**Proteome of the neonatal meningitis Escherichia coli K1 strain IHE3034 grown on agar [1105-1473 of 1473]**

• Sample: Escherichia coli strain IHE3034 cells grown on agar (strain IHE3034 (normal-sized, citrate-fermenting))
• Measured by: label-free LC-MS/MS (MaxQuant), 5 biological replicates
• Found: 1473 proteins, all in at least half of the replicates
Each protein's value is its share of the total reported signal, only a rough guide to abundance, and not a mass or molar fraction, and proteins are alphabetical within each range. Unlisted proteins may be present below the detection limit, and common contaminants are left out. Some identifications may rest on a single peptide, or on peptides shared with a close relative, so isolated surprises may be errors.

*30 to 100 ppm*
Bis(5-nucleosyl)-tetraphosphatase, symmetrical (apaH); Phospho-2-dehydro-3-deoxyheptonate aldolase (aroH); Corrinoid adenosyltransferase (btuR); Cytochrome c-type biogenesis protein CcmE (ccmE); Sulfite reductase (cysJ); Carrier domain-containing protein (D3C88_13235); Beta-barrel assembly-enhancing protease (D3C88_15835); Diaminopimelate epimerase (dapF); 1-deoxy-D-xylulose-5-phosphate synthase (dxs); Endo-type membrane-bound lytic murein transglycosylase A (emtA); Proofreading thioesterase EntH (entH); 2,4-dienoyl-CoA reductase, NADH and FMN-linked (fadH); 5-aminovalerate transaminase (gabT); Glc operon transcriptional activator (glcC); Isoaspartyl peptidase (iaaA); Ribosomal RNA small subunit methyltransferase A (ksgA).
RNA 2,3-cyclic phosphodiesterase (ligT); Maltose O-acetyltransferase (maa); Membrane-bound lytic murein transglycosylase B (mltB); Ribonucleoside-diphosphate reductase subunit beta (nrdF); Nucleoside triphosphatase NudI (nudI); Peptidylprolyl isomerase (ppiC); Phosphoribulokinase (prkB); Formyltetrahydrofolate deformylase (purU); Ribosomal RNA large subunit methyltransferase H (rlmH); Regulator of sigma D (rsd); HAAAP family serine/threonine permease (sdaC); tRNA (guanine-N(1)-)-methyltransferase (trmD); Xylulose kinase (xylB); UPF0178 protein YaiI (yaiI); Lipoprotein (yajI); Ribosomal silencing factor RsfS (ybeB).
2Fe-2S cluster-containing protein (ycbX); Acylphosphatase (yccX); YcjX family protein (ycjX); Protein YdfZ (ydfZ); 5-deoxynucleotidase YfbR (yfbR); 7-carboxy-7-deazaguanine synthase (ygcF); Hydrolase (yigB); Der GTPase-activating protein YihI (yihI); Intermembrane transport lipoprotein PqiC (ymbA); Arabinose 5-phosphate isomerase (yrbH); Cell division protein ZapA (zapA).

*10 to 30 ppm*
Class I SAM-dependent methyltransferase (A2J79_002721); Efflux pump membrane transporter (acrB); AcrAB operon repressor (acrR); Tagatose-6-phosphate ketose/aldose isomerase (agaS); Lipopolysaccharide core heptose(II)-phosphate phosphatase (ais); Glutamate-pyruvate aminotransferase AlaA (alaA); aldB; D-allose-binding periplasmic protein (alsB); Argininosuccinate synthase (argG); Arginine repressor (argR); AroM protein (aroM); artJ; Arginine N-succinyltransferase (astA); ATP synthase subunit a (atpB).
Cyclic di-GMP-binding protein (bcsB); Bifunctional ligase/repressor BirA (birA); Phage protein C (c); Helix-turn-helix domain-containing protein (C0P57_005147); Multifunctional CCA protein (cca); ccmG; Chitooligosaccharide deacetylase (chbG); Chain length determinant protein (cld); ATP-dependent Clp protease ATP-binding subunit ClpX (clpX); Dephospho-CoA kinase (coaE); cysteine desulfurase (csdA); Cold shock-like protein CspD (cspD); cysB; Siroheme synthase (cysG).
Polyketide synthase (D3C88_03590); Fimbrial chaperone protein FimC (D3C88_05510); Protease 3 (D3C88_32240); 2-dehydro-3-deoxy-6-phosphogalactonate aldolase (dgoA_2); dmsA; Tat proofreading chaperone DmsD (dmsD); Dipeptide transporter ATP-binding component of ABC superfamily (dppF); Thiol:disulfide interchange protein (dsbG); 1-deoxy-D-xylulose 5-phosphate reductoisomerase (dxr); Ybl138 (ECIAI39_3477); NADH-dependent flavin oxidoreductase (ECS88_0294); Periplasmic binding protein, substrate ribose (Sugar-binding protein), ABC-type transport system (ECS88_0334); Uncharacterized protein (ECS88_0492); Alkyl hydroperoxide reductase AhpD (ECS88_2938).
NAD(P)-binding domain-containing protein (ECS88_3917); Isochorismatase-like domain-containing protein (ECS88_4273); Sulfofructose kinase (ECS88_4323); HipA-like C-terminal domain-containing protein (ECS88_4791); Membrane protein (elaB); GTPase Era (era); Exu regulon transcriptional regulator (exuR); Class II ketose-1,6-biphosphate aldolase (fbaA_2); ABC transporter substrate-binding protein (fhuD_1); Chaperone protein FimC (fimC); folK; Cell division protein ftsA (ftsA); Cell division ATP-binding protein FtsE (ftsE); L-fuculokinase (fucK).
Succinate-semialdehyde dehydrogenase I, NADP-dependent (gabD); DNA-binding transcriptional regulator GalS (galS); 2-hydroxy-3-oxopropionate reductase (garR); PTS sugar transporter subunit IIB (gatB_1); Glyoxylate/hydroxypyruvate reductase A (ghrA); Glycolate oxidase FAD binding subunit (glcE); Alpha-1,4 glucan phosphorylase (glgP); Glutamine transport system permease protein GlnP (glnP); Anaerobic glycerol-3-phosphate dehydrogenase subunit B (glpB); Glycerol-3-phosphate dehydrogenase (glpD); gltJ; Glutamate/aspartate import permease protein GltK (gltK); Guanosine-5'-triphosphate,3'-diphosphate pyrophosphatase (gppA); Guanosine-inosine kinase (gsk).
gss; Guanine deaminase (guaD); Oxygen-dependent coproporphyrinogen-III oxidase (hemF); Beta-barrel assembly-enhancing protease (hemY); GTPase HflX (hflX); Antitoxin HigA-2 (higA-2); ATP phosphoribosyltransferase (hisG); DNA polymerase III subunit psi (holD); Heat shock protein 15 (hslR); Hydrogenase maturation factor HypB (hypB); Carbamoyl phosphate phosphatase, hydrogenase 3 maturation protein (hypE); Anti-adapter protein IraP (iraP); (2E,6E)-farnesyl diphosphate synthase (ispA); 4-diphosphocytidyl-2-C-methyl-D-erythritol kinase (ispE).
iucA; Capsule polysaccharide export inner-membrane protein KpsE (kpsE); Arabinose 5-phosphate isomerase (kpsF); lacI; Maltoporin (lamB); LPS-assembly lipoprotein LptE (lptE); UDP-3-O-(3-hydroxymyristoyl)glucosamine N-acyltransferase (lpxD); Maltose/maltodextrin import ATP-binding protein MalK (malK); Mannose permease IID component (manZ); Nucleoside triphosphate pyrophosphohydrolase (mazG); Alpha-galactosidase (melA); 2-succinyl-6-hydroxy-2,4-cyclohexadiene-1-carboxylate synthase (menH); Penicillin-insensitive murein endopeptidase (mepA); Homoserine O-succinyltransferase (metA).
Anti-sigma factor antagonist (mlaB); Outer membrane lipid asymmetry maintenance protein MlaD (mlaD); mlaF; Cyclic pyranopterin monophosphate synthase accessory protein (moaC); Molybdopterin-guanine dinucleotide biosynthesis protein B (mobB); Molybdopterin-synthase adenylyltransferase MoeB (moeB); Lipid A export ATP-binding/permease protein MsbA (msbA); Large-conductance mechanosensitive channel (mscL); Small-conductance mechanosensitive channel (mscS); Acidic protein MsyB (msyB); PTS system mannitol-specific EIICBA component (mtlA); mutT; Oxidoreductase with NAD(P)-binding Rossmann-fold domain (mviM); Fused N-acetyl glucosamine specific PTS enzymes: IIC component IIB component IIA component (nagE).
N-ethylmaleimide reductase, FMN-linked (nemA); Outer membrane porin protein NmpC (nmpC); NADH pyrophosphatase (nudC); NADH-quinone oxidoreductase subunit H (nuoH); obgE; Methylated-DNA--protein-cysteine methyltransferase (ogt); Oligopeptide transport system permease protein OppB (oppB); pabB; 2-dehydropantoate 2-reductase (panE); Pyruvate dehydrogenase complex repressor (pdhR); Pyridoxine 5-phosphate synthase (pdxJ); Phosphate-specific transport system accessory protein PhoU (phoU); pncA; Spermidine/putrescine import ATP-binding protein PotA (potA).
Phosphoenolpyruvate carboxylase (ppc); NAD kinase (ppnK); Quaternary amine transport ATP-binding protein (proV); N5-carboxyaminoimidazole ribonucleotide mutase (purE); Amidophosphoribosyltransferase (purF); Bifunctional protein PutA (putA); Transcriptional regulatory protein QseB (qseB); Glucose-1-phosphate thymidylyltransferase (rffH); ATP-dependent RNA helicase RhlB (rhlB); Transcription termination factor Rho (rho); Glucose-1-phosphate thymidylyltransferase (rmlA); Ribonuclease I (rna); Ribonuclease G (rng); Ribonuclease H (rnhA).
Ribonuclease T (rnt); Right origin-binding protein (rob); Ribosomal RNA large subunit methyltransferase E (rrmJ); Anti-sigma-E factor RseA (rseA); Patatin (rssA); Electron transport complex subunit RsxG (rsxG); HTH-type transcriptional regulator RutR (rutR); L-serine dehydratase (sdaB); FAD assembly factor SdhE (sdhE); Protein translocase subunit SecA (secA); secG; Sugar fermentation stimulation protein A (sfsA); Phosphohistidine phosphatase (sixA); Nucleoid occlusion factor SlmA (slmA).
Soluble lytic murein transglycosylase (slt); S-adenosylmethionine decarboxylase proenzyme (speD); Chlorohydrolase/aminohydrolase (ssnA); Fe-S cluster assembly protein (sufA); sufD; Cysteine desulfuration protein SufE (sufE); tRNA-specific adenosine deaminase (tadA); DNA-3-methyladenine glycosylase I (tag); Sec-independent protein translocase protein TatB (tatB); Tat-linked quality control protein TatD (tatD); Acyl-CoA thioesterase 2 (tesB); Bifunctional aspartokinase/homoserine dehydrogenase (thrA); Tol-Pal system protein TolQ (tolQ); Cytoplasmic trehalase (treF).
tRNA/tmRNA (uracil-C(5))-methyltransferase (trmA); tRNA (guanosine(18)-2'-O)-methyltransferase (trmH); Trp operon repressor (trpR); T-protein (tyrA); 2-octaprenyl-3-methyl-6-methoxy-1,4-benzoquinol oxygenase (ubiF); DNA-binding transcriptional regulator UidR (uidR); 3-keto-L-gulonate-6-phosphate decarboxylase UlaD (ulaD); UvrABC system protein B (uvrB); Lipoprotein (vacJ); Glucosyltransferase (waaG); DNA gyrase inhibitor YacG (yacG); YaeQ family protein (yaeQ); S-adenosyl-L-methionine-dependent methyltransferase (yafE); Protein (yahO).
Lipoprotein (yaiW); Cys-tRNA(Pro)/Cys-tRNA(Cys) deacylase (ybaK); RNA-binding protein (ybcJ); MmcQ/YjbR family DNA-binding protein (ybdF); Aminotransferase (ybdL); ybeZ; LexA regulated protein (ybfE); Acyl-CoA thioester hydrolase YbgC (ybgC); UPF0271 protein YbgL (ybgL); UPF0145 protein YbjQ (ybjQ); Aminoglycoside phosphotransferase domain-containing protein (ycbJ); Cytoplasmic protein YccJ (yccJ); DNA-binding transcriptional regulator (ycfQ); UPF0225 protein YchJ (ychJ).
Lipoprotein (ydhA); D-2-hydroxyglutarate dehydrogenase (ydiJ); ydiZ; Periplasmic or exported protein (yebY); tRNA hydroxylation protein P (yegQ); Uncharacterized protein (yehS); CinA-like protein (yfaY); Protein yfbM (yfbM); Epimerase family protein YfcH (yfcH); Protein (yfcL); CPS-53 (KpLE1) prophage protein (yfdQ); Aminotransferase, PLP-dependent (yfdZ); DNA-binding transcriptional regulator (yfeD); Lipoprotein (yfhG).
yfhJ; Sulfur acceptor protein CsdE (ygdK); Lipoportein (ygeR); Knotted carbamoyltransferase YgeW (ygeW); Diaminopropionate ammonia-lyase (ygeX); dihydrouracil dehydrogenase (NAD(+)) (ygfK); yggW; DUF2500 domain-containing protein (yhhM); Membrane protein insertase YidC (yidC); Transcriptional regulator (yieP); Conserved protein, UPF0381 family (yiiS); Pseudouridine synthase (yjbC); Transcriptional regulator (yjdC); Elongation factor P--(R)-beta-lysine ligase (yjeA).
Mechanosensitive channel (yjeP); Regulator of ribonuclease activity B (yjgD); N-acetylneuraminate epimerase (yjhT); YjjI (yjjI); Energy-dependent translational throttle protein EttA (yjjK); Non-canonical purine NTP phosphatase (yjjX); tRNA (cytidine/uridine-2-O-)-methyltransferase TrmJ (yjtD); Hydroxyacid oxidoreductase (Fe-S centre) (ykgE); DUF1161 domain-containing protein (ynfD); DUF2525 domain-containing protein (yodD); ypdB; Acetyltransferase YpeA (ypeA); ypfH; 6-phosphogluconate phosphatase (yqaB).
Acetyl-CoA acetyltransferase (yqeF); Putative Holliday junction resolvase (yqgF); Esterase YqiA (yqiA); Transcriptional regulator (yqjI); Ribosomal RNA small subunit methyltransferase I (yraL); NAD(P)H-binding protein (yraR).

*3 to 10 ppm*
Alpha/beta hydrolase (aes_1); N-acetylgalactosamine-specific enzyme IIB component of PTS (agaV); Ornithine carbamoyltransferase (argI); Chorismate synthase (aroC); Phospho-2-dehydro-3-deoxyheptonate aldolase (aroF); Arsenate reductase (arsC); Outer membrane lipoprotein Blc (blc); Curved DNA-binding protein (cbpA); Colibactin biosynthesis dehydrogenase ClbD (clbD); tRNA (mo5U34)-methyltransferase (cmoB).
ABC-type dipeptide transport system, periplasmic component (ECS88_4576); Signal recognition particle protein (ffh); Fumarate and nitrate reduction regulatory protein (fnr); Ferritin (ftn); Cell division protein FtsN (ftsN); Glycerate kinase (glxK); DNA gyrase subunit B (gyrB); HTH-type transcriptional regulator HdfR (hdfR); Ferrochelatase (hemH); DNA polymerase III subunit delta' (holB).
Isoaspartyl dipeptidase (iadA); ilvH; Voltage-gated potassium channel (kch); Prolipoprotein diacylglyceryl transferase (lgt); L-lactate dehydrogenase (lldD); Cystathionine gamma-synthase (metB); cysteine-S-conjugate beta-lyase (metC); Met repressor (metJ); Molybdopterin synthase sulfur carrier subunit (moaD); Penicillin-binding protein 1B (mrcB).
Chromosome partition protein MukF (mukF); Endonuclease V (nfi); NADH-quinone oxidoreductase subunit A (nuoA); Outer membrane porin protein C (ompC); Bifunctional chorismate mutase/prephenate dehydratase (pheA); Alpha-ribazole phosphatase (phpB); Phospholipase A1 (pldA); Release factor glutamine methyltransferase (prmC); Glycine betaine transporter subunit membrane component of ABC superfamily (proW); Phage shock protein E (Rhodanase-like protein) (pspE).
CDP-diacylglycerol--serine O-phosphatidyltransferase (pssA); PTS system glucose-specific EIICB component (ptsG); dTDP-fucosamine acetyltransferase (rffC); rffD; Pseudouridine synthase (rluC); Ribonuclease E (rne); Protein translocase subunit SecY (secY); S-fimbrial adhesin minor subunit SfaS (sfaS); Sorbitol-6-phosphate dehydrogenase (srlD); ATP-dependent RNA helicase SrmB (srmB).
Trans-aconitate 2-methyltransferase (tam); Transketolase (tktB); 3-octaprenyl-4-hydroxybenzoate carboxy-lyase (ubiD); Ascorbate-specific PTS system EIIA component (ulaC); UvrABC system protein A (uvrA); uxaA; Lipopolysaccharide heptosyltransferase 1 (waaC); ECA polysaccharide chain length modulation protein (wzzE); Transcriptional regulator MraZ (yabB); Toxin of the YafO-YafN toxin-antitoxin system (yafO).
Uncharacterized ABC transporter ATP-binding protein YbbA (ybbA); Lipoprotein (ycfL); Spermidine/putrescine transporter subunit periplasmic-binding component of ABC superfamily transporter (ydcS); UPF0061 protein YdiU (ydiU); ydjN; DUF72 domain-containing protein (yecE); Uncharacterized tRNA/rRNA methyltransferase YfiF (yfiF); 6-carboxy-5,6,7,8-tetrahydropterin synthase (ygcM); UPF0235 protein YggU (yggU); Ribosomal RNA large subunit methyltransferase G (ygjO).
Transcriptional accessory protein (yhgF); YhcH/YjgK/YiaL family protein (yiaL); LPS-assembly lipoprotein LptM (yifL); yjaH; yjdJ; Uncharacterized protein (yjdK); yjjV; DNA topoisomerase (yrdD); Iron-sulfur cluster repair protein YtfE (ytfE).

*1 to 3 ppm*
chuA; Magnesium transport protein CorA (corA); Pyridine nucleotide-disulfide oxidoreductase (ykgC).